== Myl9 (Myosin regulatory light polypeptide 9) in Rattus norvegicus ==

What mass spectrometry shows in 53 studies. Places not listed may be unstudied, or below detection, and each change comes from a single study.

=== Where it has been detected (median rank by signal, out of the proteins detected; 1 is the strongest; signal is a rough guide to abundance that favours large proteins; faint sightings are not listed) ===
colon | #16 of 1800 (1 study)
spleen | #31 of 2600 (1 study)
lung | #130 of 5100 (3 studies, 39 to 340)
prostate | #250 of 3900 (1 study)
bone marrow mesenchymal stromal cells | #340 of 7300 (1 study)
glomerulus | #360 of 6200 (1 study)
submandibular gland | #370 of 4700 (1 study)
PC12 cells | #420 of 3600 (1 study)
atrial cardiomyocytes | #480 of 4400 (1 study)
ovary | #360 of 2400 (1 study)
skeletal muscle | #400 of 2600 (2 studies, 320 to 480)
periodontal ligament | #200 of 600 (1 study)
primitive heart tube | #710 of 7100 (1 study)
blood | #320 of 1400 (1 study)
INS-1E cells | #940 of 10000 (1 study)
testis | #550 of 3000 (4 studies, 280 to 960)
kidney tubules | #800 of 5900 (1 study)
astrocytes | #350 of 780 (1 study)
heart | #960 of 4200 (9 studies, middle half 440 to 1900)
neurointermediate lobe of pituitary | #1300 of 7000 (1 study)
spinal cord | #1300 of 6200 (3 studies, 1100 to 2000)
cerebellum molecular layer | #1200 of 5100 (1 study)
kidney | #1100 of 4000 (6 studies, 330 to 1700)
heart left ventricle | #1000 of 3400 (3 studies, 960 to 1800)
cardiomyocytes | #1300 of 4000 (3 studies, 1100 to 1900)
brain | #1300 of 3900 (3 studies, 570 to 1900)
liver | #1300 of 3600 (6 studies, 640 to 2500)
cerebellar white matter | #1600 of 4900 (1 study)
heart ventricle | #1200 of 2100 (1 study)
cardiac fibroblasts | #1500 of 2800 (1 study)
heart primordium | #2400 of 7200 (1 study)
cerebral cortex | #1800 of 3900 (1 study)
hippocampus | #2700 of 8500 (2 studies, 770 to 4500)
left atrium | #2500 of 5600 (1 study)
right ventricle | #2600 of 5300 (1 study)
trigeminal ganglion | #2800 of 4800 (1 study)
right atrium | #3100 of 5700 (1 study)
left ventricle | #3300 of 5400 (1 study)
nucleus accumbens | #3000 of 4600 (1 study)

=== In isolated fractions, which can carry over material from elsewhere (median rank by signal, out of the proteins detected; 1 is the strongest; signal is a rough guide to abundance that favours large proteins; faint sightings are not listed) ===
INS-1E cells, cytoplasm | #500 of 6800 (1 study)
liver, microsomes | #550 of 5400 (1 study)
INS-1E cells, nucleus | #770 of 9300 (1 study)

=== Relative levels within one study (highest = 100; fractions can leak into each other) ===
spleen 100, lung 86, kidney 25, testis 21, down to liver 12
lung 100, skeletal muscle 47, kidney 32, testis 31
fractions of INS-1E cells: cytoplasm 100, nucleus 78, whole 40, membranes 8

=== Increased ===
heart tissue of rats | myocardial infarction vs sham operation, 15 days after operation | 2.3x (n=3)
heart tissue of rats | 15 days vs day of myocardial infarction, untreated | 1.9x (n=3)
neonatal rat ventricular myocytes in culture | Tbx18 transduction vs GFP transduction | 2.5x (n=5)

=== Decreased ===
colon tissue of rats | TNBS-induced ulcerative colitis vs untreated control | 1.7x (n=3)
lung tissue of rats | 3 h after oleic acid vs before treatment | 3.3x (n=3)
primary cells from DMBA-induced mammary tumours of female Wistar rats, expanded in culture | 3D spheroid culture vs 2D monolayer culture | 2.7x (n=5)

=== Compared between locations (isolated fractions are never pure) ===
Rattus norvegicus | C6 glioma cells vs astrocytes | quantified only in Astrocytes alone (n=11)
Rattus norvegicus INS-1E cells | cytoplasm vs total lysate | 2x higher (n=3)
Rattus norvegicus INS-1E cells | membrane fraction vs total lysate | 6.3x lower (n=3)
Rattus norvegicus INS-1E cells | nucleus vs total lysate | 1.8x higher (n=3)
Rattus norvegicus | kidney vs lung | 3.1x lower (n=8, technical repeats)
Rattus norvegicus | tubules vs glomeruli, after ex vivo perifusion | 3.2x lower (n=3)
heart tissue of rats | left atrium vs left ventricle | 2.1x higher (n=3)
Rattus norvegicus | lung vs kidney | 2.9x higher (n=4)
Rattus norvegicus | leg muscle vs kidney | 1.6x higher (n=4)
Rattus norvegicus | testis vs liver, both fresh frozen | 10x higher (n=4)
Rattus norvegicus | testis vs liver | 3.1x higher (n=3)